Title: Sept6, Septin in Rattus norvegicus

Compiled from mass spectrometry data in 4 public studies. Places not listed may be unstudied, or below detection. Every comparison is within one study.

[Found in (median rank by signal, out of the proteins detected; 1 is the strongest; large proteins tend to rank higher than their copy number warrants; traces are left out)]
- thymus — rank 260 of 3800 (1 study)
- neurointermediate lobe of pituitary — rank 1900 of 7400 (2 studies, 1700 to 2000)
- PC12 cells — rank 1800 of 3600 (1 study)